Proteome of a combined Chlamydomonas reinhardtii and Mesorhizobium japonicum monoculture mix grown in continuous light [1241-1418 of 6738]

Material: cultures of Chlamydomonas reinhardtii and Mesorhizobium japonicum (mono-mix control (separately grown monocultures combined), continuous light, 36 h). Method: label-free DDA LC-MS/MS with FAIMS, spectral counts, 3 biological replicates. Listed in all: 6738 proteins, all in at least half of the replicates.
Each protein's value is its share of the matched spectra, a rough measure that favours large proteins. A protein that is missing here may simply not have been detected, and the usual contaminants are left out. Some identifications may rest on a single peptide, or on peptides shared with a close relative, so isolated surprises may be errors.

id,name,matched_species,share (ppm)
WP_010911221.1,YadA-like family protein,Mesorhizobium japonicum,220
CHLRE_08g370650v5,Glucosamine/galactosamine-6-phosphate isomerase domain-containing protein,Chlamydomonas reinhardtii,220
rplC,Large ribosomal subunit protein uL3,Mesorhizobium japonicum,220
CHLRE_10g425950v5,YbaK/aminoacyl-tRNA synthetase-associated domain-containing protein,Chlamydomonas reinhardtii,220
CHLRE_06g278135v5,Ribosomal protein L21,Chlamydomonas reinhardtii,220
CHLRE_03g196900v5,Uncharacterized protein,Chlamydomonas reinhardtii,220
CHLRE_01g005950v5,FAD-binding FR-type domain-containing protein,Chlamydomonas reinhardtii,220
CHLRE_10g422300v5,thioredoxin-dependent peroxiredoxin,Chlamydomonas reinhardtii,220
CHLRE_06g278221v5,Uncharacterized protein,Chlamydomonas reinhardtii,220
WP_010915181.1,LPS-assembly protein LptD,Mesorhizobium japonicum,220
CHLRE_06g252850v5,Uncharacterized protein,Chlamydomonas reinhardtii,220
CHLRE_16g673550v5,Methylthioribose-1-phosphate isomerase,Chlamydomonas reinhardtii,220
CHLRE_06g255400v5,Uncharacterized protein,Chlamydomonas reinhardtii,220
CHLRE_07g337300v5,Protein kinase domain-containing protein,Chlamydomonas reinhardtii,210
CHLRE_01g009300v5,WW domain-containing protein,Chlamydomonas reinhardtii,210
nuoC,NADH-quinone oxidoreductase subunit C,Mesorhizobium japonicum,210
CHLRE_02g101950v5,RRM domain-containing protein,Chlamydomonas reinhardtii,210
CHLRE_16g666050v5,Saccharopine dehydrogenase NADP binding domain-containing protein,Chlamydomonas reinhardtii,210
YPTC5,GTP-binding protein YPTC5,Chlamydomonas reinhardtii,210
CHLRE_12g514450v5,PSP proline-rich domain-containing protein,Chlamydomonas reinhardtii,210
CHLRE_10g454150v5,Maltose O-acetyltransferase,Chlamydomonas reinhardtii,210
CHLRE_10g418100v5,Proteasome subunit alpha type,Chlamydomonas reinhardtii,210
CHLRE_09g390319v5,SEC7 domain-containing protein,Chlamydomonas reinhardtii,210
CHLRE_12g495951v5,Peptidyl-prolyl cis-trans isomerase,Chlamydomonas reinhardtii,210
CHLRE_03g158800v5,S-formylglutathione hydrolase,Chlamydomonas reinhardtii,210
argD,Acetylornithine aminotransferase,Mesorhizobium japonicum,210
rpsS,Small ribosomal subunit protein uS19,Mesorhizobium japonicum,210
WP_010912486.1,PLP-dependent aspartate aminotransferase family protein,Mesorhizobium japonicum,210
CHLRE_12g538100v5,Uncharacterized protein,Chlamydomonas reinhardtii,210
CHLRE_03g161400v5,Tryptophan synthase,Chlamydomonas reinhardtii,210
WP_010910515.1,aldo/keto reductase,Mesorhizobium japonicum,210
CHLRE_12g490000v5,S1 motif domain-containing protein,Chlamydomonas reinhardtii,210
CHLRE_11g467767v5,NADH dehydrogenase [ubiquinone] 1 alpha subcomplex subunit 12,Chlamydomonas reinhardtii,210
rplW,Large ribosomal subunit protein uL23,Mesorhizobium japonicum,210
CHLRE_16g663200v5,cGMP-dependent protein kinase,Chlamydomonas reinhardtii,210
CHLRE_13g592450v5,Coatomer subunit epsilon,Chlamydomonas reinhardtii,210
SODA,"Superoxide dismutase [Mn], mitochondrial",Chlamydomonas reinhardtii,210
rplA,Large ribosomal subunit protein uL1,Mesorhizobium japonicum,210
CHLRE_12g484150v5,Uncharacterized protein,Chlamydomonas reinhardtii,210
CHLRE_03g144947v5,C3H1-type domain-containing protein,Chlamydomonas reinhardtii,210
CHLRE_01g002400v5,Fungal lipase-type domain-containing protein,Chlamydomonas reinhardtii,210
CHLRE_01g038600v5,Uncharacterized protein,Chlamydomonas reinhardtii,210
CHLRE_11g468550v5,V-type proton ATPase subunit G,Chlamydomonas reinhardtii,210
CHLRE_13g567800v5,Serine/threonine protein phosphatase 2A regulatory subunit,Chlamydomonas reinhardtii,210
CHLRE_17g716400v5,ZN622/Rei1/Reh1 zinc finger C2H2-type domain-containing protein,Chlamydomonas reinhardtii,210
CHLRE_09g386732v5,Uncharacterized protein,Chlamydomonas reinhardtii,210
CHLRE_03g180300v5,Uncharacterized protein,Chlamydomonas reinhardtii,210
CHLRE_07g328200v5,PsbP C-terminal domain-containing protein,Chlamydomonas reinhardtii,210
CHLRE_02g098800v5,Endoplasmic reticulum resident protein 29 C-terminal domain-containing protein,Chlamydomonas reinhardtii,210
CHLRE_06g308900v5,Bacterial surface antigen (D15) domain-containing protein,Chlamydomonas reinhardtii,210
CHLRE_01g016300v5,EF-hand domain-containing protein,Chlamydomonas reinhardtii,210
CHLRE_09g394550v5,ribose-phosphate diphosphokinase,Chlamydomonas reinhardtii,210
CHLRE_10g456050v5,NAD(P)H dehydrogenase (quinone),Chlamydomonas reinhardtii,210
WP_010911566.1,M20/M25/M40 family metallo-hydrolase,Mesorhizobium japonicum,210
CHLRE_13g573250v5,Uncharacterized protein,Chlamydomonas reinhardtii,210
CHLRE_10g423650v5,Large ribosomal subunit protein uL11c,Chlamydomonas reinhardtii,210
CHLRE_02g118300v5,RNA helicase,Chlamydomonas reinhardtii,210
CHLRE_01g069472v5,cysteine--tRNA ligase,Chlamydomonas reinhardtii,210
CHLRE_16g651923v5,prolycopene isomerase,Chlamydomonas reinhardtii,210
CHLRE_12g492350v5,Uncharacterized protein,Chlamydomonas reinhardtii,210
CHLRE_12g549150v5,Uncharacterized protein,Chlamydomonas reinhardtii,210
WP_010913373.1,peptidoglycan-binding protein,Mesorhizobium japonicum,210
CHLRE_02g106850v5,Uncharacterized protein,Chlamydomonas reinhardtii,210
WP_010913047.1,ABC transporter substrate-binding protein,Mesorhizobium japonicum,210
CHLRE_10g459250v5,Uncharacterized protein,Chlamydomonas reinhardtii,210
WP_010913216.1,ABC transporter substrate-binding protein,Mesorhizobium japonicum,210
CHLRE_02g078300v5,Glutathione peroxidase,Chlamydomonas reinhardtii,200
WP_010911419.1,trehalose utilization protein ThuA,Mesorhizobium japonicum,200
CHLRE_02g093750v5,Thioredoxin domain-containing protein,Chlamydomonas reinhardtii,200
CHLRE_06g252450v5,Uncharacterized protein,Chlamydomonas reinhardtii,200
CHLRE_12g557600v5,adenylate kinase,Chlamydomonas reinhardtii,200
CHLRE_48g761197v5,Large ribosomal subunit protein uL3c,Chlamydomonas reinhardtii,200
CHLRE_12g534250v5,Plastid lipid-associated protein/fibrillin conserved domain-containing protein,Chlamydomonas reinhardtii,200
CHLRE_12g557250v5,Dynamin N-terminal domain-containing protein,Chlamydomonas reinhardtii,200
CHLRE_16g665250v5,Thylakoid membrane protein,Chlamydomonas reinhardtii,200
CHLRE_02g143650v5,Uncharacterized protein,Chlamydomonas reinhardtii,200
CHLRE_03g199900v5,eIF-4F 25 kDa subunit,Chlamydomonas reinhardtii,200
CHLRE_04g217929v5,Sulfite oxidase,Chlamydomonas reinhardtii,200
CHLRE_07g324000v5,Uncharacterized protein,Chlamydomonas reinhardtii,200
CHLRE_08g375200v5,EF-hand domain-containing protein,Chlamydomonas reinhardtii,200
WP_010909269.1,Gfo/Idh/MocA family oxidoreductase,Mesorhizobium japonicum,200
CHLRE_19g751197v5,Uncharacterized protein,Chlamydomonas reinhardtii,200
CHLRE_17g700750v5,GPR1/FUN34/yaaH family protein,Chlamydomonas reinhardtii,200
argF,Ornithine carbamoyltransferase,Mesorhizobium japonicum,200
CHLRE_06g278203v5,Uncharacterized protein,Chlamydomonas reinhardtii,200
CHLRE_10g462250v5,RRM domain-containing protein,Chlamydomonas reinhardtii,200
CHLRE_03g175750v5,JmjC domain-containing protein,Chlamydomonas reinhardtii,200
CHLRE_07g334900v5,Methyl-accepting transducer domain-containing protein,Chlamydomonas reinhardtii,200
CHLRE_13g568900v5,Uncharacterized protein,Chlamydomonas reinhardtii,200
CHLRE_10g435300v5,Probable M18 family aminopeptidase 2,Chlamydomonas reinhardtii,200
CHLRE_02g084000v5,Uncharacterized protein,Chlamydomonas reinhardtii,200
CHLRE_06g262100v5,glutathione-disulfide reductase,Chlamydomonas reinhardtii,200
WP_010912270.1,heme biosynthesis protein HemY,Mesorhizobium japonicum,200
CHLRE_10g456750v5,GST N-terminal domain-containing protein,Chlamydomonas reinhardtii,200
purD,Phosphoribosylamine--glycine ligase,Mesorhizobium japonicum,200
CHLRE_11g467751v5,Histone deacetylase domain-containing protein,Chlamydomonas reinhardtii,200
CHLRE_04g214650v5,Glycosyl transferase 48 domain-containing protein,Chlamydomonas reinhardtii,200
CHLRE_12g528750v5,Uncharacterized protein,Chlamydomonas reinhardtii,200
CHLRE_10g437450v5,Heterogeneous nuclear ribonucleoprotein Q acidic domain-containing protein,Chlamydomonas reinhardtii,200
WP_010911239.1,aldehyde dehydrogenase family protein,Mesorhizobium japonicum,200
CHLRE_01g036850v5,Proline dehydrogenase,Chlamydomonas reinhardtii,200
CHLRE_36g759647v5,Sucrose phosphatase-like domain-containing protein,Chlamydomonas reinhardtii,200
YPTC6,Ras-related protein YPTC6,Chlamydomonas reinhardtii,200
CHLRE_07g344900v5,Uncharacterized protein,Chlamydomonas reinhardtii,200
WP_044547815.1,SPOR domain-containing protein,Mesorhizobium japonicum,200
CHLRE_02g098250v5,DUF2470 domain-containing protein,Chlamydomonas reinhardtii,200
WP_010911579.1,sugar phosphate isomerase/epimerase,Mesorhizobium japonicum,200
WP_010914411.1,glutamate--cysteine ligase,Mesorhizobium japonicum,200
CHLRE_12g531550v5,Eukaryotic translation initiation factor 2 subunit beta,Chlamydomonas reinhardtii,200
pheS,Phenylalanine--tRNA ligase alpha subunit,Mesorhizobium japonicum,200
WP_010912126.1,tetratricopeptide repeat-containing sulfotransferase family protein,Mesorhizobium japonicum,200
CHLRE_03g145267v5,Guanine deaminase,Chlamydomonas reinhardtii,200
nuoD,NADH-quinone oxidoreductase subunit D,Mesorhizobium japonicum,200
CHLRE_11g467610v5,GB1/RHD3-type G domain-containing protein,Chlamydomonas reinhardtii,200
GPX5,Glutathione peroxidase-like peroxiredoxin GPX5,Chlamydomonas reinhardtii,200
CHLRE_01g051500v5,Uncharacterized protein,Chlamydomonas reinhardtii,200
CHLRE_03g156250v5,Ysc84 actin-binding domain-containing protein,Chlamydomonas reinhardtii,200
CHLRE_12g530300v5,peptidylprolyl isomerase,Chlamydomonas reinhardtii,200
CHLRE_10g423250v5,Malate dehydrogenase,Chlamydomonas reinhardtii,200
CHLRE_16g665364v5,Gliding motility related CaM kinase,Chlamydomonas reinhardtii,200
serS,Serine--tRNA ligase,Mesorhizobium japonicum,200
mlr7107,Histidinol dehydrogenase homolog 2,Mesorhizobium japonicum,200
aroA,3-phosphoshikimate 1-carboxyvinyltransferase,Mesorhizobium japonicum,200
CHLRE_07g327400v5,NADH:ubiquinone oxidoreductase 30kDa subunit domain-containing protein,Chlamydomonas reinhardtii,200
WP_010909583.1,dihydroorotase,Mesorhizobium japonicum,200
WP_010909729.1,glycine cleavage system aminomethyltransferase GcvT,Mesorhizobium japonicum,200
CHLRE_09g387245v5,dolichyl-diphosphooligosaccharide--protein glycotransferase,Chlamydomonas reinhardtii,200
CHLRE_07g337150v5,Replication factor C subunit 2,Chlamydomonas reinhardtii,200
CHLRE_06g278117v5,Haloacid dehalogenase,Chlamydomonas reinhardtii,200
accD,Acetyl-coenzyme A carboxylase carboxyl transferase subunit beta,Mesorhizobium japonicum,200
CHLRE_17g702950v5,GPR1/FUN34/yaaH family protein,Chlamydomonas reinhardtii,200
WP_044547437.1,DUF1993 family protein,Mesorhizobium japonicum,200
argC,N-acetyl-gamma-glutamyl-phosphate reductase,Mesorhizobium japonicum,200
CHLRE_13g590300v5,CYTH domain-containing protein,Chlamydomonas reinhardtii,200
CHLRE_12g524500v5,Rubisco LSMT substrate-binding domain-containing protein,Chlamydomonas reinhardtii,200
CHLRE_06g258226v5,Glycoside hydrolase family 42 N-terminal domain-containing protein,Chlamydomonas reinhardtii,200
CHLRE_07g325400v5,3-isopropylmalate dehydrogenase,Chlamydomonas reinhardtii,200
CHLRE_12g498500v5,PDZ domain-containing protein,Chlamydomonas reinhardtii,200
CHLRE_17g709950v5,Uncharacterized protein,Chlamydomonas reinhardtii,200
WP_010910322.1,NAD-dependent dihydropyrimidine dehydrogenase subunit PreA,Mesorhizobium japonicum,200
CHLRE_02g107300v5,4-hydroxy-tetrahydrodipicolinate synthase,Chlamydomonas reinhardtii,200
WP_010909068.1,cysteine desulfurase,Mesorhizobium japonicum,200
WP_010914124.1,acetoacetate--CoA ligase,Mesorhizobium japonicum,200
CHLRE_12g549350v5,Uncharacterized protein,Chlamydomonas reinhardtii,200
WP_010911578.1,Gfo/Idh/MocA family oxidoreductase,Mesorhizobium japonicum,200
CHLRE_01g039750v5,Peptide deformylase,Chlamydomonas reinhardtii,200
CHLRE_16g683950v5,SRP54-type proteins GTP-binding domain-containing protein,Chlamydomonas reinhardtii,200
CHLRE_02g147302v5,Aminotransferase class I/classII large domain-containing protein,Chlamydomonas reinhardtii,200
WP_044550789.1,HAMP domain-containing protein,Mesorhizobium japonicum,200
CHLRE_04g226850v5,Uncharacterized protein,Chlamydomonas reinhardtii,200
WP_010909064.1,Fe-S cluster assembly protein SufB,Mesorhizobium japonicum,200
psuG,Pseudouridine-5'-phosphate glycosidase,Mesorhizobium japonicum,200
CHLRE_12g512600v5,Large ribosomal subunit protein uL15/eL18 domain-containing protein,Chlamydomonas reinhardtii,200
CHLRE_01g014050v5,C3H1-type domain-containing protein,Chlamydomonas reinhardtii,200
CHLRE_09g389763v5,Hydroxyproline O-arabinosyltransferase-like domain-containing protein,Chlamydomonas reinhardtii,200
WP_010913514.1,glycine oxidase ThiO,Mesorhizobium japonicum,200
WP_010910046.1,FAD-dependent oxidoreductase,Mesorhizobium japonicum,200
CHLRE_17g743897v5,thioredoxin-dependent peroxiredoxin,Chlamydomonas reinhardtii,200
CHLRE_01g042800v5,"Divinyl chlorophyllide a 8-vinyl-reductase, chloroplastic",Chlamydomonas reinhardtii,200
msrA1,Peptide methionine sulfoxide reductase MsrA 1,Mesorhizobium japonicum,200
CHLRE_16g657850v5,J domain-containing protein,Chlamydomonas reinhardtii,200
cysS,Cysteine--tRNA ligase,Mesorhizobium japonicum,200
CHLRE_17g737100v5,Meiosis-specific nuclear structural protein 1,Chlamydomonas reinhardtii,200
CHLRE_06g261750v5,Uncharacterized protein,Chlamydomonas reinhardtii,200
CHLRE_17g742450v5,glutathione transferase,Chlamydomonas reinhardtii,200
CHLRE_09g394510v5,CBM20 domain-containing protein,Chlamydomonas reinhardtii,190
cysA,Sulfate/thiosulfate import ATP-binding protein CysA,Mesorhizobium japonicum,190
CHLRE_03g204950v5,SAP domain-containing protein,Chlamydomonas reinhardtii,190
CHLRE_08g372250v5,ABC transporter domain-containing protein,Chlamydomonas reinhardtii,190
CHLRE_07g341850v5,"Translation initiation factor IF-2, chloroplastic",Chlamydomonas reinhardtii,190
WP_010913049.1,SfnB family sulfur acquisition oxidoreductase,Mesorhizobium japonicum,190
CHLRE_11g481000v5,Protein kinase domain-containing protein,Chlamydomonas reinhardtii,190
CHLRE_16g675450v5,Short-chain dehydrogenase/reductase,Chlamydomonas reinhardtii,190
CHLRE_02g110350v5,C2 domain-containing protein,Chlamydomonas reinhardtii,190
CHLRE_01g030150v5,Mini-chromosome maintenance complex-binding protein,Chlamydomonas reinhardtii,190
CHLRE_13g586050v5,Thioredoxin domain-containing protein,Chlamydomonas reinhardtii,190
CHLRE_01g052100v5,Large ribosomal subunit protein uL18c,Chlamydomonas reinhardtii,190
CHLRE_14g625750v5,Uncharacterized protein,Chlamydomonas reinhardtii,190